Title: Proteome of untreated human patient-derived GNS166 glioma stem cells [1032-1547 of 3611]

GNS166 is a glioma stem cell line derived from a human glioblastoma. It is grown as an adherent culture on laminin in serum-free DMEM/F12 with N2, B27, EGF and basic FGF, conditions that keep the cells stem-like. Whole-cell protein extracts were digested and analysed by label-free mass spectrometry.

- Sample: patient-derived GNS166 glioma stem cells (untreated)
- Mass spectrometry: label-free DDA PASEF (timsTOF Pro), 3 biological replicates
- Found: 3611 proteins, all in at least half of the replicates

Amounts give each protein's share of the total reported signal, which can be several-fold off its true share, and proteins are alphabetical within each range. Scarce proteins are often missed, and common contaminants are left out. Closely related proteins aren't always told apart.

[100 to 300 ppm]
gene	accession
AASS	Q9UDR5
ABCB7	O75027
ABCC1	P33527
ABCF2	Q9UG63
ABHD10	Q9NUJ1
ACACA	Q13085
ACAD9	Q9H845
ACADM	P11310
ACO1	P21399
ACOT8	O14734
ACP2	P11117
ACSL1	P33121
ACSS2	Q9NR19
ACTL6A	O96019
ADNP	Q9H2P0
AGK	Q53H12
AIMP1	Q12904
AIMP2	Q13155
AK3	Q9UIJ7
AKT1	P31749
ALDH1A1	P00352
ALDH1B1	P30837
ALDH2	P05091
ALDH3A2	P51648
ALDH6A1	Q02252
ALDH9A1	P49189
ANKFY1	Q9P2R3
ANLN	Q9NQW6
ANXA11	P50995
AP1B1	Q10567
AP3B1	O00203
AP3D1	O14617
ARF6	P62330
ARL3	P36405
ARL6IP5	O75915
ARPC1A	Q92747
ARPC1B	O15143
ASAH1	Q13510
ASCC3	Q8N3C0
ASNS	P08243
ASPH	Q12797
ATIC	P31939
ATP1B1	P05026
ATP2B4	P23634
ATP5PD	O75947
ATP6AP1	Q15904
ATP6AP2	O75787
AXL	P30530
BABAM2	Q9NXR7
BAX	Q07812
BCAT2	O15382
BCCIP	Q9P287
BCKDHB	P21953
BDH1	Q02338
BRD2	P25440
BRI3BP	Q8WY22
BRIX1	Q8TDN6
BTF3	P20290
BUB3	O43684
BUD31	P41223
BZW1	Q7L1Q6
BZW2	Q9Y6E2
CAD	P27708
CAPN1	P07384
CARS1	P49589
CASK	O14936
CAVIN2	O95810
CBX5	P45973
CCAR1	Q8IX12
CD109	Q6YHK3
CD34	P28906
CDH2	P19022
CDK11B	P21127
CDK2	P24941
CEBPZ	Q03701
CELF1	Q92879
CEMIP2	Q9UHN6
CENPV	Q7Z7K6
CHCHD2	Q9Y6H1
CHERP	Q8IWX8
CHMP4B	Q9H444
CHTOP	Q9Y3Y2
CLGN	O14967
CLIP1	P30622
CLPX	O76031
CMAS	Q8NFW8
CNOT1	A5YKK6
CNOT7	Q9UIV1
CNPY2	Q9Y2B0
COASY	Q13057
COL14A1	Q05707
COLGALT1	Q8NBJ5
COPS3	Q9UNS2
COPS5	Q92905
COPS7A	Q9UBW8
COX6B1	P14854
COX6C	P09669
CPOX	P36551
CPSF1	Q10570
CPSF3	Q9UKF6
CRTAP	O75718
CSDE1	O75534
CSNK1A1	P48729
CSNK2A2	P19784
CUTA	O60888
CYFIP1	Q7L576
CYRIB	Q9NUQ9
DARS2	Q6PI48
DBNL	Q9UJU6
DCTN2	Q13561
DDX19A	Q9NUU7
DDX23	Q9BUQ8
DDX24	Q9GZR7
DDX42	Q86XP3
DDX46	Q7L014
DDX50	Q9BQ39
DDX54	Q8TDD1
DERL1	Q9BUN8
DFFA	O00273
DIS3	Q9Y2L1
DLG1	Q12959
DNM2	P50570
DPP3	Q9NY33
DRG1	Q9Y295
DSTN	P60981
DTD1	Q8TEA8
EDC4	Q6P2E9
EDF1	O60869
EED	O75530
EEF1A2	Q05639
EEF1E1	O43324
EHD1	Q9H4M9
EHD2	Q9NZN4
EIF2AK2	P19525
EIF2B1	Q14232
EIF2B2	P49770
EIF2B4	Q9UI10
EIF4E	P06730
ELAC2	Q9BQ52
ELP1	O95163
EMC1	Q8N766
EMC2	Q15006
ENO2	P09104
ENOPH1	Q9UHY7
EPS8	Q12929
ERGIC1	Q969X5
ERH	P84090
ERLIN2	O94905
EXOC6	Q8TAG9
EXOSC7	Q15024
EXOSC9	Q06265
FABP7	O15540
FAF2	Q96CS3
FAHD2A	Q96GK7
FAM114A1	Q8IWE2
FAM120C	Q9NX05
FAM162A	Q96A26
FAM98A	Q8NCA5
FAM98B	Q52LJ0
FLOT1	O75955
FUCA1	P04066
GBE1	Q04446
GBF1	Q92538
GCN1	Q92616
GEMIN5	Q8TEQ6
GFM1	Q96RP9
GFUS	Q13630
GID8	Q9NWU2
GLB1	P16278
GLIPR2	Q9H4G4
GLYR1	Q49A26
GMPPB	Q9Y5P6
GNA13	Q14344
GNB2	P62879
GNL3	Q9BVP2
GOLGA2	Q08379
GOLIM4	O00461
GORASP2	Q9H8Y8
GPAA1	O43292
GPKOW	Q92917
GPS1	Q13098
GPX1	P07203
GSS	P48637
GSTM2	P28161
H3C15	Q71DI3
HACD2	Q6Y1H2
HADH	Q16836
HDAC1	Q13547
HDGF	P51858
HDLBP	Q00341
HIBADH	P31937
HINT2	Q9BX68
HLTF	Q14527
HMGCS1	Q01581
HMOX2	P30519
HNRNPH2	P55795
HNRNPH3	P31942
HSPBP1	Q9NZL4
IDE	P14735
IDH1	O75874
IDH3G	P51553
IER3IP1	Q9Y5U9
ILVBL	A1L0T0
ISOC1	Q96CN7
ISOC2	Q96AB3
JPH2	Q9BR39
KDELR1	P24390
KDM1A	O60341
KIF11	P52732
KIFC1	Q9BW19
KPNA1	P52294
KPNA6	O60684
KRR1	Q13601
LAMP1	P11279
LAMTOR1	Q6IAA8
LDAH	Q9H6V9
LDLR	P01130
LEMD2	Q8NC56
LMAN2	Q12907
LNPEP	Q9UIQ6
LPCAT2	Q7L5N7
LRRC40	Q9H9A6
LRRC41	Q15345
LUC7L2	Q9Y383
LUC7L3	O95232
MAD2L1	Q13257
MAGED2	Q9UNF1
MAGT1	Q9H0U3
MALT1	Q9UDY8
MAN2A1	Q16706
MAN2B1	O00754
MANF	P55145
MCAM	P43121
MCTS1	Q9ULC4
ME2	P23368
MFN1	Q8IWA4
MLEC	Q14165
MOB1A	Q9H8S9
MOSPD2	Q8NHP6
MRE11	P49959
MRPL11	Q9Y3B7
MRPL15	Q9P015
MRPL3	P09001
MRPL37	Q9BZE1
MRPL38	Q96DV4
MRPS31	Q92665
MRRF	Q96E11
MRTO4	Q9UKD2
MSH2	P43246
MSI2	Q96DH6
MTA1	Q13330
MTA2	O94776
MTAP	Q13126
MTDH	Q86UE4
MTX1	Q13505
MVK	Q03426
MX1	P20591
MYEF2	Q9P2K5
MYO1B	O43795
MYO6	Q9UM54
NAA50	Q9GZZ1
NAGK	Q9UJ70
NAPA	P54920
NAT10	Q9H0A0
NCAPD2	Q15021
NCAPG	Q9BPX3
NCEH1	Q6PIU2
NCKAP1	Q9Y2A7
NDUFS3	O75489
NELFB	Q8WX92
NELFCD	Q8IXH7
NFU1	Q9UMS0
NHERF1	O14745
NHLRC2	Q8NBF2
NIT2	Q9NQR4
NMT1	P30419
NRBP1	Q9UHY1
NRDC	O43847
NSA2	O95478
NSFL1C	Q9UNZ2
NTMT1	Q9BV86
NTPCR	Q9BSD7
NUP214	P35658
NUP85	Q9BW27
NUP98	P52948
OAS3	Q9Y6K5
OCIAD2	Q56VL3
ODR4	Q5SWX8
OPA1	O60313
ORC3	Q9UBD5
OSBP	P22059
OSBPL11	Q9BXB4
OSBPL3	Q9H4L5
OSBPL9	Q96SU4
P4HA2	O15460
PABPC4	Q13310
PACSIN2	Q9UNF0
PAF1	Q8N7H5
PAFAH1B1	P43034
PAFAH1B2	P68402
PAFAH1B3	Q15102
PALM2AKAP2	Q9Y2D5
PARK7	Q99497
PARVA	Q9NVD7
PBRM1	Q86U86
PC	P11498
PCM1	Q15154
PDAP1	Q13442
PDE12	Q6L8Q7
PDLIM7	Q9NR12
PDP1	Q9P0J1
PDXK	O00764
PEA15	Q15121
PFN2	P35080
PGLS	O95336
PGM3	O95394
PHAX	Q9H814
PHF6	Q8IWS0
PIGT	Q969N2
PITRM1	Q5JRX3
PLCG1	P19174
PLOD2	O00469
PLRG1	O43660
PMPCA	Q10713
PNN	Q9H307
POGZ	Q7Z3K3
POLDIP2	Q9Y2S7
PON2	Q15165
POP1	Q99575
PPM1G	O15355
PPP1R10	Q96QC0
PPP1R12A	O14974
PPP2R5D	Q14738
PPP3CA	Q08209
PPP5C	P53041
PPP6R3	Q5H9R7
PRCP	P42785
PREP	P48147
PRKAA1	Q13131
PRKAR2A	P13861
PRKCI	P41743
PRKRA	O75569
PRP4K	Q13523
PRPF19	Q9UMS4
PRPF3	O43395
PRPF31	Q8WWY3
PRPF4	O43172
PRPF6	O94906
PRPS2	P11908
PRPSAP1	Q14558
PSMA3	P25788
PSMC2	P35998
PSMC4	P43686
PSMC5	P62195
PSMD5	Q16401
PTGES2	Q9H7Z7
PTPN11	Q06124
PTRH2	Q9Y3E5
PUM3	Q15397
PXDN	Q92626
PYCR2	Q96C36
RAB13	P51153
RAB34	Q9BZG1
RAB5A	P20339
RAB8A	P61006
RALA	P11233
RANBP1	P43487
RANBP2	P49792
RASSF2	P50749
RBBP4	Q09028
RBM10	P98175
RBM12	Q9NTZ6
RCN2	Q14257
RFC1	P35251
RFC3	P40938
RHEB	Q15382
RIOK2	Q9BVS4
RMDN3	Q96TC7
RP2	O75695
RPL26	P61254
RPL35A	P18077
RPL7L1	Q6DKI1
RPP30	P78346
RPS15	P62841
RPS6KA3	P51812
RRAGC	Q9HB90
RRM2	P31350
RRP12	Q5JTH9
RTRAF	Q9Y224
S100A9	P06702
SAFB	Q15424
SAMHD1	Q9Y3Z3
SBDS	Q9Y3A5
SCAMP2	O15127
SCARB2	Q14108
SCD5	Q86SK9
SCYL2	Q6P3W7
SDHB	P21912
SEC11A	P67812
SEC16A	O15027
SEC23A	Q15436
SEC23B	Q15437
SEPTIN11	Q9NVA2
SF1	Q15637
SF3B6	Q9Y3B4
SGPL1	O95470
SGTA	O43765
SH3GL1	Q99961
SH3GLB1	Q9Y371
SKIC3	Q6PGP7
SLC12A4	Q9UP95
SLC2A3	P11169
SLC4A7	Q9Y6M7
SMARCC2	Q8TAQ2
SMC1A	Q14683
SMC4	Q9NTJ3
SMC5	Q8IY18
SMN1	Q16637
SNRPA	P09012
SNTB2	Q13425
SNW1	Q13573
SOAT1	P35610
SOD1	P00441
SON	P18583
SORT1	Q99523
SPCS3	P61009
SRP54	P61011
SRRM1	Q8IYB3
SRSF2	Q01130
SRSF3	P84103
SSBP1	Q04837
STOM	P27105
STRBP	Q96SI9
STX12	Q86Y82
STXBP3	O00186
SUCLG2	Q96I99
SUMF2	Q8NBJ7
SYAP1	Q96A49
SYMPK	Q92797
SYNE2	Q8WXH0
TAF15	Q92804
TAP2	Q03519
TBC1D13	Q9NVG8
TBCA	O75347
TBL2	Q9Y4P3
TBL3	Q12788
TBRG4	Q969Z0
TCEA1	P23193
TEAD1	P28347
TEX10	Q9NXF1
THOC2	Q8NI27
THOP1	P52888
THUMPD1	Q9NXG2
TM7SF2	O76062
TMCO1	Q9UM00
TMED4	Q7Z7H5
TMED9	Q9BVK6
TMEM214	Q6NUQ4
TNKS1BP1	Q9C0C2
TOR1A	O14656
TRIM25	Q14258
TRMT6	Q9UJA5
TSFM	P43897
TSR1	Q2NL82
TTLL12	Q14166
TUBB2A	Q13885
UAP1	Q16222
UBA3	Q8TBC4
UBE2I	P63279
UBE2Z	Q9H832
UBR4	Q5T4S7
UBXN7	O94888
UGDH	O60701
UGP2	Q16851
UMPS	P11172
UQCR10	Q9UDW1
UQCRFS1	P47985
USP14	P54578
USP7	Q93009
USP9X	Q93008
VAV2	P52735
VMA21	Q3ZAQ7
VPS26A	O75436
VPS29	Q9UBQ0
VPS33A	Q96AX1
VPS45	Q9NRW7
VRK1	Q99986
WDR11	Q9BZH6
XRCC1	P18887
YARS2	Q9Y2Z4
YKT6	O15498
ZC3HAV1	Q7Z2W4

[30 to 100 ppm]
symbol	protein id
APOBEC3B	Q9UH17
CHCHD3	Q9NX63
CLPTM1	O96005
CPSF7	Q8N684
CRNKL1	Q9BZJ0
CTTN	Q14247
EMC3	Q9P0I2
GTF3C4	Q9UKN8
GTF3C5	Q9Y5Q8
ISG15	P05161
METTL1	Q9UBP6
PAWR	Q96IZ0
PNP	P00491
POLR2A	P24928
PTMS	P20962
PURA	Q00577
RAB5B	P61020
RABGAP1	Q9Y3P9
RBM25	P49756
RRAS2	P62070
STAU2	Q9NUL3
SUGP2	Q8IX01
TOMM40	O96008
TXNL1	O43396